# Neprilysin-1 (Nep1), Drosophila melanogaster [Q9W436]

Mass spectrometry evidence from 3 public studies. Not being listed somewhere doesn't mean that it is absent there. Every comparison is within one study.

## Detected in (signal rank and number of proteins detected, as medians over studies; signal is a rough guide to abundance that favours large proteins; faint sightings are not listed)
• head; rank 2900 of 5800 (2 studies, 2400 to 3400)

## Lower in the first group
• dissected guts of adult male Drosophila melanogaster | P. entomophila infection (6 h) vs uninfected | 2-fold (n=5)
• dissected guts of adult male Drosophila melanogaster | P. entomophila infection (16 h) vs uninfected | 3.7-fold (n=5)
• dissected guts of adult female Drosophila melanogaster | P. entomophila infection (16 h) vs uninfected | 6.4-fold (n=5)